# Bacillus subtilis polX, DNA polymerase/3'-5' exonuclease PolX [P94544]

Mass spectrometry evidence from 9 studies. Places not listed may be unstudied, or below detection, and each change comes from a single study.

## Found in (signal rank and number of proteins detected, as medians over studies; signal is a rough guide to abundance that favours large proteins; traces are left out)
- pellicle biofilm	no. 700 of 2500 (1 study)
- spores and germinating cells	no. 570 of 1500 (1 study)
- cultured cells	no. 710 of 1700 (6 studies, 350 to 1200)
- spores	no. 710 of 1300 (1 study)

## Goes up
- 20 h vs 8 h of biofilm growth [pellicle biofilm of Bacillus subtilis NCIB 3610]: 1.6× (n=3)
- 32 h vs 8 h of biofilm growth [pellicle biofilm of Bacillus subtilis NCIB 3610]: 1.5× (n=3)